Membrane proteome of human P493-6 B cells after N-myristoyltransferase inhibition with IMP1088

N-myristoyltransferases attach the 14-carbon fatty acid myristate to an N-terminal glycine of many proteins, which often helps anchor them to membranes. P493-6 is a human EBV-immortalized B-cell line with a tetracycline-repressible MYC transgene. Cells were treated for 18 h with 100 nM IMP1088, a potent inhibitor of NMT1 and NMT2, or with DMSO, and membrane proteins were enriched by Triton X-114 phase separation.

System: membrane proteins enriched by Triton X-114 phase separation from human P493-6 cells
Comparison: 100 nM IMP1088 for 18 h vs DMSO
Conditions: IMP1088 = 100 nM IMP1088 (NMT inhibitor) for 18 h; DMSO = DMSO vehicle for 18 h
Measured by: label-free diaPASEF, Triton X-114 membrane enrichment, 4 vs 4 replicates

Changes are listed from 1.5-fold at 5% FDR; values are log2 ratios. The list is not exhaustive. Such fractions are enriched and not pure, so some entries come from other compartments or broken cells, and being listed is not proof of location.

Of 2729 proteins tested, 2 were higher and 40 lower in “IMP1088” than in “DMSO”.

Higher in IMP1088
Migration and invasion enhancer 1 (MIEN1): +1.0, 4/4 agree
ATP synthase F(0) complex subunit a (MT-ATP6): +0.9, 4/4 agree

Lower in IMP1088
Brain acid soluble protein 1 (BASP1): -3.1, 4/4 agree
Myelin basic protein (MBP): -2.6, 4/4 agree
MARCKS-related protein (MARCKSL1): -2.5, 4/4 agree
Germinal center-associated signaling and motility protein (GCSAM): -2.2, 4/4 agree
Neurocalcin-delta (NCALD): -2.1, 2/2 agree
Cell adhesion molecule CEACAM1 (CEACAM1): -1.7, 3/3 agree
E3 ubiquitin-protein ligase ZNRF2 (ZNRF2): -1.6, 4/4 agree
Large ribosomal subunit protein P2 (RPLP2): -1.6, 4/4 agree
c-Myc-binding protein (MYCBP): -1.5, 4/4 agree
Myristoylated alanine-rich C-kinase substrate (MARCKS): -1.5, 4/4 agree
Sperm surface protein Sp17 (SPA17): -1.5, 4/4 agree
Alpha-ketoglutarate dehydrogenase component 4 (KGD4): -1.3, 4/4 agree
Hippocalcin-like protein 1 (HPCAL1): -1.3, 4/4 agree
Golgi-associated plant pathogenesis-related protein 1 (GLIPR2): -1.3, 4/4 agree
CD99 antigen (CD99): -1.2, 4/4 agree
Calcineurin B homologous protein 3 (TESC): -1.2, 4/4 agree
Glutathione S-transferase 3, mitochondrial (MGST3): -1.2, 4/4 agree
Cytochrome c oxidase subunit 5A, mitochondrial (COX5A): -1.2, 4/4 agree
Platelet-activating factor acetylhydrolase 2, cytoplasmic (PAFAH2): -1.1, 4/4 agree
Tumor necrosis factor receptor superfamily member 5 (CD40): -1.1, 4/4 agree
Mediator of RNA polymerase II transcription subunit 29 (MED29): -1.0, 4/4 agree
Tetratricopeptide repeat protein 1 (TTC1): -1.0, 4/4 agree
RING finger protein 141 (RNF141): -1.0, 2/2 agree
Tyrosine-protein kinase Fyn (FYN/SRC): -1.0, 4/4 agree
Small glutamine-rich tetratricopeptide repeat-containing protein alpha (SGTA): -1.0, 4/4 agree
Proto-oncogene tyrosine-protein kinase Src (SRC): -1.0, 4/4 agree
ATP-binding cassette sub-family D member 3 (ABCD3): -1.0, 4/4 agree
Small glutamine-rich tetratricopeptide repeat-containing protein beta (SGTB): -0.9, 4/4 agree
MTOR-associated protein MEAK7 (MEAK7): -0.9, 4/4 agree
WASH complex subunit 3 (WASHC3): -0.8, 4/4 agree
RNA-binding protein FUS (FUS): -0.8, 4/4 agree
Tyrosine-protein kinase HCK (HCK): -0.8, 4/4 agree
Calcium and integrin-binding protein 1 (CIB1): -0.8, 4/4 agree
Leucine-rich repeat flightless-interacting protein 1 (LRRFIP1): -0.8, 4/4 agree
Leucine-rich repeat-containing protein 57 (LRRC57): -0.8, 4/4 agree
Ragulator complex protein LAMTOR2 (LAMTOR2): -0.8, 4/4 agree
Ferroptosis suppressor protein 1 (AIFM2): -0.7, 4/4 agree
Ragulator complex protein LAMTOR1 (LAMTOR1): -0.7, 4/4 agree
Metastasis-associated protein MTA2 (MTA2): -0.7, 4/4 agree
Raftlin (RFTN1): -0.6, 4/4 agree

Many of the proteins that fall, including several of the largest drops, are known N-myristoylated proteins, including MARCKS, MARCKSL1, BASP1, the calcium sensors NCALD and HPCAL1, and the Src-family kinases SRC and FYN, consistent with loss of lipid anchoring. Because only a membrane-enriched fraction was measured, a drop may reflect relocation away from membranes and not necessarily lower total protein. A few mitochondrial proteins such as COX5A and KGD4 also fall.